## helD (DNA helicase IV), Bacillus subtilis

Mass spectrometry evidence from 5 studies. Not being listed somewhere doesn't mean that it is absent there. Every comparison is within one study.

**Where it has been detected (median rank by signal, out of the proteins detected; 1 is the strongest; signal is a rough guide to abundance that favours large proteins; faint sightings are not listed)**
- spores | no. 740 of 1800 (1 study)
- cultured cells | no. 1100 of 1900 (2 studies, 730 to 1500)
- pellicle biofilm | no. 1700 of 2500 (1 study)

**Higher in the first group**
- 3% ethanol (60 min) vs untreated, in stressosome deletion strain [Bacillus subtilis PY79 cells with clean deletion of rsbRA-rsbS and all other stressosome components]: 1.7× (n=3)